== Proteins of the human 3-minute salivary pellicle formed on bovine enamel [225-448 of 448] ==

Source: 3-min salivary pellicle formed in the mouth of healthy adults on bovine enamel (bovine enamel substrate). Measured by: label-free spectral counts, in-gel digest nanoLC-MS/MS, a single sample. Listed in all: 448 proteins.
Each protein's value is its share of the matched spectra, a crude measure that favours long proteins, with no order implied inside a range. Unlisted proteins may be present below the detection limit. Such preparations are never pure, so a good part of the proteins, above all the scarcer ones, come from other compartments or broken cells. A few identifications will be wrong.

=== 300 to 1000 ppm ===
ACTA1 – Actin, alpha skeletal muscle [P68133]
ACTN1 – Alpha-actinin-1 [P12814]
ACTR2 – Actin-related protein 2 [P61160]
ACTR3 – Actin-related protein 3 [P61158]
ADK – Adenosine kinase [P55263]
AHCY – Adenosylhomocysteinase [P23526]
AHNAK – Neuroblast differentiation-associated protein AHNAK [Q09666]
AHSA1 – Activator of 90 kDa heat shock protein ATPase homolog 1 [O95433]
AHSG – Alpha-2-HS-glycoprotein [P02765]
AIF1L – Allograft inflammatory factor 1-like [Q9BQI0]
AK1 – Adenylate kinase isoenzyme 1 [P00568]
AKR1A1 – Aldo-keto reductase family 1 member A1 [P14550]
AKR7A2 – Aflatoxin B1 aldehyde reductase member 2 [O43488]
ALAD – Delta-aminolevulinic acid dehydratase [P13716]
ANG – Angiogenin [P03950]
ANXA3 – Annexin A3 [P12429]
APOD – Apolipoprotein D [P05090]
ARF5 – ADP-ribosylation factor 5 [P84085]
ARF6 – ADP-ribosylation factor 6 [P62330]
ARG1 – Arginase-1 [P05089]
ARHGAP1 – Rho GTPase-activating protein 1 [Q07960]
ARHGDIA – Rho GDP-dissociation inhibitor 1 [P52565]
ARPC4 – Actin-related protein 2/3 complex subunit 4 [P59998]
ASAH1 – Acid ceramidase [Q13510]
ATP6V1A – V-type proton ATPase catalytic subunit A [P38606]
BLMH – Bleomycin hydrolase [Q13867]
BLVRB – Flavin reductase (NADPH) [P30043]
BPI – Bactericidal permeability-increasing protein [P17213]
BPIFA1 – BPI fold-containing family A member 1 [Q9NP55]
BPIFB2 – BPI fold-containing family B member 2 [Q8N4F0]
BTF3 – Transcription factor BTF3 [P20290]
C4A/C4B – Complement C4-A [P0C0L4]
CAB39 – Calcium-binding protein 39 [Q9Y376]
CAB39L – Calcium-binding protein 39-like [Q9H9S4]
CALM1/CALM2/CALM3 – Calmodulin-1 [P0DP23]
CAPN2 – Calpain-2 catalytic subunit [P17655]
CAPZB – F-actin-capping protein subunit beta [P47756]
CASP14 – Caspase-14 [P31944]
CBX1 – Chromobox protein homolog 1 [P83916]
CD59 – CD59 glycoprotein [P13987]
CHAD – Chondroadherin [O15335]
CHMP1A – Charged multivesicular body protein 1a [Q9HD42]
CHMP2A – Charged multivesicular body protein 2a [O43633]
CHMP3 – Charged multivesicular body protein 3 [Q9Y3E7]
CHMP4A – Charged multivesicular body protein 4a [Q9BY43]
CHMP5 – Charged multivesicular body protein 5 [Q9NZZ3]
CLEC3B – Tetranectin [P05452]
CLU – Clusterin [P10909]
CNDP2 – Cytosolic non-specific dipeptidase [Q96KP4]
CNN3 – Calponin-3 [Q15417]
CNPY2 – Protein canopy homolog 2 [Q9Y2B0]
CORO1A – Coronin-1A [P31146]
CP – Ceruloplasmin [P00450]
CPA4 – Carboxypeptidase A4 [Q9UI42]
CPPED1 – Serine/threonine-protein phosphatase CPPED1 [Q9BRF8]
CRK – Adapter molecule crk [P46108]
CST4 – Cystatin-S [P01036]
CTSH – Pro-cathepsin H [P09668]
CTSZ – Cathepsin Z [Q9UBR2]
CYCS – Cytochrome c [P99999]
DBI – Acyl-CoA-binding protein [P07108]
DCD – Dermcidin [P81605]
DMBT1 – Scavenger receptor cysteine-rich domain-containing protein DMBT1 [Q9UGM3]
DNAJB1 – DnaJ homolog subfamily B member 1 [P25685]
DSC3 – Desmocollin-3 [Q14574]
DSTN – Destrin [P60981]
EEF1B2 – Elongation factor 1-beta [P24534]
EFHD2 – EF-hand domain-containing protein D2 [Q96C19]
EIF4A1 – Eukaryotic initiation factor 4A-I [P60842]
EIF4H – Eukaryotic translation initiation factor 4H [Q15056]
EML2 – Echinoderm microtubule-associated protein-like 2 [O95834]
EPS8L2 – Epidermal growth factor receptor kinase substrate 8-like protein 2 [Q9H6S3]
ERP44 – Endoplasmic reticulum resident protein 44 [Q9BS26]
ETFA – Electron transfer flavoprotein subunit alpha, mitochondrial [P13804]
FAM49B – Protein FAM49B [FA49B_HUMAN]
FGB – Fibrinogen beta chain [P02675]
FKBP1A – Peptidyl-prolyl cis-trans isomerase FKBP1A [P62942]
FKBP4 – Peptidyl-prolyl cis-trans isomerase FKBP4 [Q02790]
FLG2 – Filaggrin-2 [Q5D862]
FUCA1 – Tissue alpha-L-fucosidase [P04066]
G6PD – Glucose-6-phosphate 1-dehydrogenase [P11413]
GC – Vitamin D-binding protein [P02774]
GCA – Grancalcin [P28676]
GDI1 – Rab GDP dissociation inhibitor alpha [P31150]
GGCT – Gamma-glutamylcyclotransferase [O75223]
GIPC1 – PDZ domain-containing protein GIPC1 [O14908]
GLTP – Glycolipid transfer protein [Q9NZD2]
GOT1 – Aspartate aminotransferase, cytoplasmic [P17174]
GOT2 – Aspartate aminotransferase, mitochondrial [P00505]
GRB2 – Growth factor receptor-bound protein 2 [P62993]
GSTO1 – Glutathione S-transferase omega-1 [P78417]
HEBP2 – Heme-binding protein 2 [Q9Y5Z4]
HEXB – Beta-hexosaminidase subunit beta [P07686]
HMGCS1 – Hydroxymethylglutaryl-CoA synthase, cytoplasmic [Q01581]
HNRNPA1L2/HNRNPA1 – Heterogeneous nuclear ribonucleoprotein A1-like 2 [Q32P51]
HNRNPA2B1 – Heterogeneous nuclear ribonucleoproteins A2/B1 [P22626]
HNRNPD – Heterogeneous nuclear ribonucleoprotein D0 [Q14103]
HPX – Hemopexin [P02790]
HSPA2 – Heat shock-related 70 kDa protein 2 [P54652]
HSPA9 – Stress-70 protein, mitochondrial [GRP75_HUMAN]
HTRA1 – Serine protease HTRA1 [Q92743]
IDH1 – Isocitrate dehydrogenase [NADP] cytoplasmic [O75874]
IGKV3-20 – Immunoglobulin kappa variable 3-20 [P01619]
JCHAIN – Immunoglobulin J chain [P01591]
KLK1 – Kallikrein-1 [P06870]
KLK10 – Kallikrein-10 [O43240]
KPRP – Keratinocyte proline-rich protein [Q5T749]
KRT19 – Keratin, type I cytoskeletal 19 [P08727]
KRT6B – Keratin, type II cytoskeletal 6B [P04259]
KRT81/KRT83/KRT86 – Keratin, type II cuticular Hb1 [Q14533]
KRT82 – Keratin, type II cuticular Hb2 [Q9NSB4]
LAD1 – Ladinin-1 [O00515]
LGALS3 – Galectin-3 [P17931]
LY6D – Lymphocyte antigen 6D [Q14210]
LYPLA1 – Acyl-protein thioesterase 1 [O75608]
MAP2K1 – Dual specificity mitogen-activated protein kinase kinase 1 [Q02750]
MAPK1 – Mitogen-activated protein kinase 1 [P28482]
MARCKS – Myristoylated alanine-rich C-kinase substrate [P29966]
MGLL – Monoglyceride lipase [Q99685]
MSLN – Mesothelin [Q13421]
MSN – Moesin [P26038]
MUC5B – Mucin-5B [Q9HC84]
MYL12A/MYL12B – Myosin regulatory light chain 12A [P19105]
NAPA – Alpha-soluble NSF attachment protein [P54920]
NDE1/NDEL1 – Nuclear distribution protein nudE homolog 1 [Q9NXR1]
NME1 – Nucleoside diphosphate kinase A [P15531]
OLA1 – Obg-like ATPase 1 [Q9NTK5]
OTUB1 – Ubiquitin thioesterase OTUB1 [Q96FW1]
OXSR1 – Serine/threonine-protein kinase OSR1 [O95747]
P0DOX2 – Immunoglobulin alpha-2 heavy chain
P0DOX7 – Immunoglobulin kappa light chain
PABPC1 – Polyadenylate-binding protein 1 [P11940]
PDAP1 – 28 kDa heat- and acid-stable phosphoprotein [Q13442]
PDCD5 – Programmed cell death protein 5 [O14737]
PDLIM1 – PDZ and LIM domain protein 1 [O00151]
PEA15 – Astrocytic phosphoprotein PEA-15 [Q15121]
PGM2 – Phosphopentomutase [Q96G03]
PITHD1 – PITH domain-containing protein 1 [Q9GZP4]
PITPNA – Phosphatidylinositol transfer protein alpha isoform [Q00169]
PITPNB – Phosphatidylinositol transfer protein beta isoform [P48739]
PKP1 – Plakophilin-1 [Q13835]
PLA2G2A – Phospholipase A2, membrane associated [P14555]
PLCD1 – 1-phosphatidylinositol 4,5-bisphosphate phosphodiesterase delta-1 [P51178]
PLIN3 – Perilipin-3 [O60664]
PLOD1 – Procollagen-lysine,2-oxoglutarate 5-dioxygenase 1 [Q02809]
PPA1 – Inorganic pyrophosphatase [Q15181]
PPL – Periplakin [O60437]
PPP1CA – Serine/threonine-protein phosphatase PP1-alpha catalytic subunit [P62136]
PPP2CA/PPP2CB – Serine/threonine-protein phosphatase 2A catalytic subunit alpha isoform [P67775]
PPP2R1A – Serine/threonine-protein phosphatase 2A 65 kDa regulatory subunit A alpha isoform [P30153]
PRKAR2A – cAMP-dependent protein kinase type II-alpha regulatory subunit [P13861]
PRTN3 – Myeloblastin [P24158]
PSAP – Prosaposin [P07602]
PSMA5 – Proteasome subunit alpha type-5 [P28066]
PSMA6 – Proteasome subunit alpha type-6 [P60900]
PSMA7 – Proteasome subunit alpha type-7 [O14818]
PSMB1 – Proteasome subunit beta type-1 [P20618]
PSMB2 – Proteasome subunit beta type-2 [P49721]
PSMB6 – Proteasome subunit beta type-6 [P28072]
PSME1 – Proteasome activator complex subunit 1 [Q06323]
PSME2 – Proteasome activator complex subunit 2 [Q9UL46]
PYCARD – Apoptosis-associated speck-like protein containing a CARD [Q9ULZ3]
QPCT – Glutaminyl-peptide cyclotransferase [Q16769]
QSOX1 – Sulfhydryl oxidase 1 [O00391]
RAB10 – Ras-related protein Rab-10 [P61026]
RAB11A/RAB11B – Ras-related protein Rab-11A [P62491]
RAB7A – Ras-related protein Rab-7a [P51149]
RAC1 – Ras-related C3 botulinum toxin substrate 1 [P63000]
RAD23B – UV excision repair protein RAD23 homolog B [P54727]
RALA – Ras-related protein Ral-A [P11233]
RAN – GTP-binding nuclear protein Ran [P62826]
RETN – Resistin [Q9HD89]
RHOA – Transforming protein RhoA [P61586]
RNASE4 – Ribonuclease 4 [P34096]
RNH1 – Ribonuclease inhibitor [P13489]
RPL10A – Large ribosomal subunit protein uL1 [P62906]
RPL12 – Large ribosomal subunit protein uL11 [P30050]
RPS12 – Small ribosomal subunit protein eS12 [P25398]
RPS21 – Small ribosomal subunit protein eS21 [P63220]
S100A16 – Protein S100-A16 [Q96FQ6]
S100A2 – Protein S100-A2 [P29034]
S100A6 – Protein S100-A6 [P06703]
SARS1 – Serine--tRNA ligase, cytoplasmic [P49591]
SBDS – Ribosome maturation protein SBDS [Q9Y3A5]
SERBP1 – Plasminogen activator inhibitor 1 RNA-binding protein [PAIRB_HUMAN]
SERPINA3 – Alpha-1-antichymotrypsin [P01011]
SERPINB12 – Serpin B12 [Q96P63]
SERPINC1 – Antithrombin-III [P01008]
SFRP1 – Secreted frizzled-related protein 1 [Q8N474]
SH3BGRL – Adapter SH3BGRL [O75368]
SH3BGRL2 – SH3 domain-binding glutamic acid-rich-like protein 2 [Q9UJC5]
SRSF1 – Serine/arginine-rich splicing factor 1 [Q07955]
STIP1 – Stress-induced-phosphoprotein 1 [P31948]
STRAP – Serine-threonine kinase receptor-associated protein [Q9Y3F4]
SUMO2 – Small ubiquitin-related modifier 2 [P61956]
SYNCRIP – Heterogeneous nuclear ribonucleoprotein Q [O60506]
TARS1 – Threonine--tRNA ligase 1, cytoplasmic [P26639]
TBCA – Tubulin-specific chaperone A [O75347]
TFF3 – Trefoil factor 3 [Q07654]
TIMP1 – Metalloproteinase inhibitor 1 [P01033]
TIMP2 – Metalloproteinase inhibitor 2 [P16035]
TMPRSS11B – Transmembrane protease serine 11B [Q86T26]
TMPRSS11D – Transmembrane protease serine 11D [O60235]
TMPRSS11E – Transmembrane protease serine 11E [Q9UL52]
TPD52 – Tumor protein D52 [P55327]
TPM3 – Tropomyosin alpha-3 chain [P06753]
TRIP10 – Cdc42-interacting protein 4 [Q15642]
TTC9 – Tetratricopeptide repeat protein 9A [Q92623]
TUBA4A – Tubulin alpha-4A chain [P68366]
TUBB – Tubulin beta chain [P07437]
TWF1 – Twinfilin-1 [Q12792]
TXNDC17 – Thioredoxin domain-containing protein 17 [Q9BRA2]
TXNDC5 – Thioredoxin domain-containing protein 5 [Q8NBS9]
UBE2L3 – Ubiquitin-conjugating enzyme E2 L3 [P68036]
UBE2N – Ubiquitin-conjugating enzyme E2 N [P61088]
UBE2V1 – Ubiquitin-conjugating enzyme E2 variant 1 [Q13404]
UCHL3 – Ubiquitin carboxyl-terminal hydrolase isozyme L3 [P15374]
VAT1 – Synaptic vesicle membrane protein VAT-1 homolog [Q99536]
VCP – Transitional endoplasmic reticulum ATPase [P55072]
VPS13D – Intermembrane lipid transfer protein VPS13D [Q5THJ4]
VTA1 – Vacuolar protein sorting-associated protein VTA1 homolog [Q9NP79]
WDR1 – WD repeat-containing protein 1 [O75083]
YWHAG – 14-3-3 protein gamma [P61981]
YWHAH – 14-3-3 protein eta [Q04917]